Protein PAR32 (PAR32) in Saccharomyces cerevisiae

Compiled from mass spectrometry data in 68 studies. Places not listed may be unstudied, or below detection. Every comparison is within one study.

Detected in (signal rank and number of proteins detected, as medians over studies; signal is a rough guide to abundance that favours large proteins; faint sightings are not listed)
  cultured cells  no. 1300 of 3400 (61 studies, middle half 990 to 1600)
  colonies  no. 1300 of 2500 (1 study)

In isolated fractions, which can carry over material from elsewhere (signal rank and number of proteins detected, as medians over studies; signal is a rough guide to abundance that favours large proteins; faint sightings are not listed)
  cultured cells, crude membranes  no. 780 of 3500 (1 study)
  cultured cells, mitochondria  no. 1100 of 4100 (1 study)
  cultured cells, chromatin  no. 1200 of 4000 (1 study)

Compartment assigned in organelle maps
  cytosol  yeast cells

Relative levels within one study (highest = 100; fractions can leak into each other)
  fractions of cultured cells: crude membranes 100, whole 65, ER membranes, Rtn1 immunoisolation 57, carbonate-washed membranes 18
  fractions of cultured cells: 30 kDa filter retentate 100, 100 kDa filter retentate 28, 50 kDa filter retentate 15
  fractions of cultured cells: 78,000 g pellet 100, 12,000 g pellet 81, 6,000 g pellet 80, 24,000 g pellet 58, down to cytosol 48

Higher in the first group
  psr1 psr2 double deletion vs wild type [Saccharomyces cerevisiae P1 strain colonies grown 4 days on GMA medium]: 1.5x (n=3)
  tunicamycin (4 h) vs untreated [wild-type Saccharomyces cerevisiae cells grown in SCD medium]: 1.7x (n=4)
  tunicamycin (4 h) vs untreated, in rpn4 deletion cells [wild-type Saccharomyces cerevisiae cells grown in SCD medium]: 1.5x (n=4)
  2 ug/ml tunicamycin (3 h) vs untreated [whole-cell homogenate of Saccharomyces cerevisiae (strain SSY122) cells grown in SCD medium]: 2x (n=3)
  37 °C vs 23 °C in wild type [mitochondria isolated from Saccharomyces cerevisiae YPH499 cells]: 1.9x (n=4)

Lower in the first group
  desiccated and rehydrated soluble fraction vs total lysate [clarified lysate of Saccharomyces cerevisiae BY4742 cells from log-phase culture]: 1.7x (n=3)

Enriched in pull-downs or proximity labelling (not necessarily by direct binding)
  DestniID-Odc1 proximity labeling vs empty-vector control [streptavidin pull-downs of desthiobiotin-labeled proteins from Saccharomyces cerevisiae cells]: 5.2x (n=3)

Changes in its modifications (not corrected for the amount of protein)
  S131 phosphorylation (Q12515): starvation vs exponential growth [Saccharomyces cerevisiae BY4741 cells]: 8.1x lower (n=2)
  S134 phosphorylation (Q12515): nitrogen starvation vs exponential growth, wild type [Saccharomyces cerevisiae wild-type cells grown in synthetic dextrose complete medium]: 3.3x lower (n=6)
  S134 and/or T146 phosphorylation (Q12515): starvation vs exponential growth [Saccharomyces cerevisiae BY4741 cells]: 9.1x lower (n=2)
  S138 phosphorylation (Q12515): 8 days of starvation vs exponential growth, both untreated [Saccharomyces cerevisiae cells grown in SD medium]: 8.5x lower (n=3)
  S138 phosphorylation (Q12515): heat shock vs exponential growth, both untreated [Saccharomyces cerevisiae cells grown in SD medium]: 1.7x higher (n=3)
  S138 phosphorylation (Q12515): nitrogen starvation vs exponential growth, wild type [Saccharomyces cerevisiae wild-type cells grown in synthetic dextrose complete medium]: 9.6x lower (n=6)
  S138 phosphorylation (Q12515): starvation vs exponential growth [Saccharomyces cerevisiae BY4741 cells]: 4.6x lower (n=2)
  S141 phosphorylation (Q12515): 8 days of starvation vs exponential growth, both untreated [Saccharomyces cerevisiae cells grown in SD medium]: 6.7x lower (n=3)
  S141 phosphorylation (Q12515): heat shock vs exponential growth, both untreated [Saccharomyces cerevisiae cells grown in SD medium]: 1.7x higher (n=3)
  S141 phosphorylation (Q12515): nitrogen starvation vs exponential growth, wild type [Saccharomyces cerevisiae wild-type cells grown in synthetic dextrose complete medium]: 11x lower (n=6)
  S141 phosphorylation (Q12515): starvation vs exponential growth [Saccharomyces cerevisiae BY4741 cells]: 6.3x lower (n=2)
  S147 phosphorylation (Q12515): 8 days of starvation vs exponential growth, both untreated [Saccharomyces cerevisiae cells grown in SD medium]: 15x lower (n=3)
  S147 phosphorylation (Q12515): starvation vs exponential growth [Saccharomyces cerevisiae BY4741 cells]: 7.1x lower (n=2)
  S174 phosphorylation (Q12515): nocodazole mitotic arrest (90 min) vs early S-phase (30 min) after release from G1 [W303 Saccharomyces cerevisiae cells synchronized in G1 with alpha factor and released]: 1.5x higher (n=3)
  S174 phosphorylation (Q12515): nitrogen starvation vs exponential growth, wild type [Saccharomyces cerevisiae wild-type cells grown in synthetic dextrose complete medium]: 2.8x higher (n=6)
  S206 phosphorylation (Q12515): nitrogen starvation vs exponential growth, wild type [Saccharomyces cerevisiae wild-type cells grown in synthetic dextrose complete medium]: 4.6x higher (n=6)
  S206 phosphorylation (Q12515): starvation vs exponential growth [Saccharomyces cerevisiae BY4741 cells]: 12x lower (n=2)
  S246 phosphorylation (Q12515): rapamycin for 1 h vs untreated, in npr1 deletion cells [Saccharomyces cerevisiae cells grown in synthetic dextrose complete medium]: 2.2x higher (n=3)
  S246 phosphorylation (Q12515): nocodazole mitotic arrest (90 min) vs early S-phase (30 min) after release from G1 [W303 Saccharomyces cerevisiae cells synchronized in G1 with alpha factor and released]: 1.4x higher (n=3)
  S246 phosphorylation (Q12515): starvation vs exponential growth [Saccharomyces cerevisiae BY4741 cells]: 31x lower (n=2)
  S250 phosphorylation (Q12515): starvation vs exponential growth [Saccharomyces cerevisiae BY4741 cells]: 4.9x lower (n=2)
  S284 phosphorylation (Q12515): nocodazole mitotic arrest (90 min) vs early S-phase (30 min) after release from G1 [W303 Saccharomyces cerevisiae cells synchronized in G1 with alpha factor and released]: 1.9x higher (n=3)
  S284 phosphorylation (Q12515): nitrogen starvation vs exponential growth, wild type [Saccharomyces cerevisiae wild-type cells grown in synthetic dextrose complete medium]: 1.6x lower (n=6)
  S284 phosphorylation (Q12515): starvation vs exponential growth [Saccharomyces cerevisiae BY4741 cells]: 24x higher (n=2)
  S34 phosphorylation (Q12515): nitrogen starvation vs exponential growth, wild type [Saccharomyces cerevisiae wild-type cells grown in synthetic dextrose complete medium]: 13x lower (n=6)
  S36 phosphorylation (Q12515): PKA inhibitor vs untreated, in exponential growth [Saccharomyces cerevisiae cells grown in SD medium]: 4.2x lower (n=3)
  S36 phosphorylation (Q12515): 8 days of starvation vs exponential growth, both untreated [Saccharomyces cerevisiae cells grown in SD medium]: 27x lower (n=3)
  S36 phosphorylation (Q12515): nitrogen starvation vs exponential growth, wild type [Saccharomyces cerevisiae wild-type cells grown in synthetic dextrose complete medium]: 8.3x higher (n=6)
  S36 phosphorylation (Q12515): starvation vs exponential growth [Saccharomyces cerevisiae BY4741 cells]: 6x lower (n=2)
  S39 phosphorylation (Q12515): PKA inhibitor vs untreated, in exponential growth [Saccharomyces cerevisiae cells grown in SD medium]: 2.2x lower (n=3)
  S39 phosphorylation (Q12515): 8 days of starvation vs exponential growth, both untreated [Saccharomyces cerevisiae cells grown in SD medium]: 7x lower (n=3)
  S39 phosphorylation (Q12515): heat shock vs exponential growth, both untreated [Saccharomyces cerevisiae cells grown in SD medium]: 3.7x lower (n=3)
  S39 phosphorylation (Q12515): nitrogen starvation vs exponential growth, wild type [Saccharomyces cerevisiae wild-type cells grown in synthetic dextrose complete medium]: 1.6x lower (n=6)
  S39 phosphorylation (Q12515): starvation vs exponential growth [Saccharomyces cerevisiae BY4741 cells]: 4x lower (n=2)
  S47 phosphorylation (Q12515): 8 days of starvation vs exponential growth, both untreated [Saccharomyces cerevisiae cells grown in SD medium]: 5.7x lower (n=3)
  S47 phosphorylation (Q12515): heat shock vs exponential growth, both untreated [Saccharomyces cerevisiae cells grown in SD medium]: 17x lower (n=3)
  S47 phosphorylation (Q12515): starvation vs exponential growth [Saccharomyces cerevisiae BY4741 cells]: 9.2x lower (n=2)
  S60 phosphorylation (Q12515): nitrogen starvation vs exponential growth, wild type [Saccharomyces cerevisiae wild-type cells grown in synthetic dextrose complete medium]: 5.7x higher (n=6)
  T136 phosphorylation (Q12515): starvation vs exponential growth [Saccharomyces cerevisiae BY4741 cells]: 4.7x lower (n=2)
  T253 phosphorylation (Q12515): nitrogen starvation vs exponential growth, wild type [Saccharomyces cerevisiae wild-type cells grown in synthetic dextrose complete medium]: 2.2x lower (n=6)
  T253 phosphorylation (Q12515): starvation vs exponential growth [Saccharomyces cerevisiae BY4741 cells]: 5.2x lower (n=2)
  T51 phosphorylation (Q12515): nitrogen starvation vs exponential growth, wild type [Saccharomyces cerevisiae wild-type cells grown in synthetic dextrose complete medium]: 6.2x higher (n=6)
  T85 phosphorylation (Q12515): nitrogen starvation vs exponential growth, wild type [Saccharomyces cerevisiae wild-type cells grown in synthetic dextrose complete medium]: 9.3x higher (n=6)